**XAF1 (XIAP-associated factor 1), Homo sapiens [Q6GPH4]**

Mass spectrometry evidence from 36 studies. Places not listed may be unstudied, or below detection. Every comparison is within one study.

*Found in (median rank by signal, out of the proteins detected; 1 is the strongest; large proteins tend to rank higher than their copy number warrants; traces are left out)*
- OCI-Ly1 cells	#2500 of 7900 (1 study)
- RPMI 8226 cells	#2900 of 4900 (1 study)
- mesenchymal stem cells	#3400 of 6800 (1 study)
- OCI-AML3 cells	#2900 of 4300 (1 study)
- BT40 cells	#3000 of 4600 (1 study)
- THP-1 cells	#3800 of 7100 (1 study)
- MV4-11 cells	#4200 of 7400 (1 study)
- Jurkat cells	#4400 of 7500 (6 studies, 2600 to 4900)
- head and neck squamous cell carcinoma tumor	#5000 of 9200 (1 study)
- AML cells	#4400 of 6600 (1 study)
- T-ALL cells	#4700 of 7500 (1 study)
- ovarian tumor	#4300 of 6400 (1 study)
- NALM-6 cells	#5600 of 8100 (1 study)
- mobilized peripheral blood CD34+ cells	#5800 of 8300 (1 study)

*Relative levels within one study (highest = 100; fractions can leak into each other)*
- upper aerodigestive tract cancer cell lines 100, breast cancer cell lines 53, stomach cancer cell lines 29, bone cancer cell lines 17, down to soft tissue cancer cell lines 10
- HCC1187 cells 100, BT-549 cells 31, HCC1937 cells 29, HCC1569 cells 21, down to MCF7 cells 11
- MDA-MB-157 cells 100, SUM149PT cells 56, HCC1143 cells 35, BT-20 cells 32, down to T47D cells 18
- SUP-B15 cells 100, MOLT-13 cells 47, LC4-1 cells 44, TMD5 cells 42, down to BE-13 cells 4

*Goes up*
- human A431 epidermoid carcinoma cells | gefitinib (48 h) vs untreated, both with BCL6 siRNA | 1.4-fold (n=3)
- human A549 lung epithelial cells carrying an ISG15-promoter Renilla reporter (AIR cells) | wild-type IFN-beta 10x vs mock | quantified only in WT IFNb 10x (n=3)
- human A549 lung epithelial cells carrying an ISG15-promoter Renilla reporter (AIR cells) | IFN-beta deltaS13 1x vs mock | quantified only in dS13 IFNb 1x (n=3)
- human A549 lung epithelial cells carrying an ISG15-promoter Renilla reporter (AIR cells) | IFN-beta deltaS13 10x vs mock | quantified only in dS13 IFNb 10x (n=3)
- human acute myeloid leukaemia cells | TGS1 knockdown vs control shRNA | 1.6-fold (n=3)
- primary B cells isolated from human peripheral blood and cultured | EBV infection (2 days) vs uninfected | 3.4-fold (n=3)
- primary B cells isolated from human peripheral blood and cultured | EBV infection (4 days) vs uninfected | 4.1-fold (n=3)
- primary B cells isolated from human peripheral blood and cultured | EBV infection (7 days) vs uninfected | 3.9-fold (n=3)
- primary B cells isolated from human peripheral blood and cultured | EBV infection (14 days) vs uninfected | 3.1-fold (n=3)
- primary B cells isolated from human peripheral blood and cultured | EBV infection (28 days) vs uninfected | 2.3-fold (n=3)
- human blood outgrowth endothelial cells grown in culture | interferon gamma vs untreated | quantified only in BOEC IFNγ (n=3)
- human Calu-3 lung adenocarcinoma cells | ancestral SARS-CoV-2 (3 days) vs UV-inactivated ancestral virus | 2.1-fold (n=3)
- human Calu-3 lung adenocarcinoma cells | ancestral SARS-CoV-2 (3 days) vs not infected | 2.1-fold (n=3)
- human Calu-3 lung adenocarcinoma cells | alpha variant SARS-CoV-2 (3 days) vs not infected | 2.2-fold (n=3)
- human Calu-3 lung adenocarcinoma cells | ancestral SARS-CoV-2 (7 days) vs UV-inactivated ancestral virus | 3.1-fold (n=3); this study has 2 more such comparisons
- primary human CD4 T cells | 100 U interferon-beta vs vehicle at time point 7 | 3-fold (n=4)
- primary human CD4 T cells | 1000 U interferon-beta vs vehicle at time point 7 | 3.3-fold (n=4)
- human fibroblast cells | Sendai virus (8 h) vs uninfected | 1.7-fold (n=2)
- cultured human umbilical vein endothelial cells | interferon gamma vs untreated | 10-fold (n=3)
- human induced pluripotent stem cells differentiated into keratinocytes in culture | passage 0 vs day 17 of differentiation | 4-fold (n=5)
- cultured human kidney endothelial cells | interferon gamma vs untreated | 8.5-fold (n=3)
- cultured human liver endothelial cells | interferon gamma vs untreated | quantified only in Liver IFNγ (n=3)
- human NCI-H1944 lung adenocarcinoma cells | IFN-γ (24 h) vs no IFN-γ, both with negative control siRNA | 2.7-fold (n=3)
- human NCI-H1944 lung adenocarcinoma cells | IFN-γ (48 h) vs no IFN-γ, both with negative control siRNA | 1.9-fold (n=3)
- human NCI-H1944 lung adenocarcinoma cells | IFN-γ (24 h) vs no IFN-γ, both with PTP4A1 siRNA | 2.2-fold (n=3)
- human NCI-H1944 lung adenocarcinoma cells | IFN-γ (48 h) vs no IFN-γ, both with PTP4A1 siRNA | 1.8-fold (n=3)
- human OCI-Ly8 diffuse large B cell lymphoma cells | DOT1L inhibitor plus EZH2 inhibitor vs DMSO | 4.6-fold (n=4)
- human PaTu-8902 pancreatic cancer cells | 500 nM brequinar (7 days) vs DMSO | 1.7-fold (n=3)
- in vitro differentiated human SGBS adipocytes | 10 µM TBBPA vs DMSO (8 days) | 1.7-fold (n=4)
- in vitro differentiated human SGBS adipocytes | 10 µM TCBPA vs DMSO (8 days) | 2.7-fold (n=4)
- human SNU-C5 colorectal cancer cells | IFNγ priming vs no priming, both infected with EPEC-0 for 2 h | 20-fold (n=2)
- human THP-1 cells | Semliki Forest virus infection vs mock | 2.8-fold (n=4)
- human THP-1 monocytic cells | interferon alpha (10 ng/mL, 16 h) vs untreated | 2.4-fold (n=3)

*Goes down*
- human induced pluripotent stem cells 201B7 vs human dermal fibroblasts HDF1388 in culture | iPSC 201B7 vs parental dermal fibroblasts | quantified only in Fibroblasts (n=3)

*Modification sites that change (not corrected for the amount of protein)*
- S268 phosphorylation (Q6GPH4): human ML-1 cells | 10% serum (10 min) vs untreated | 4.7-fold lower (n=4)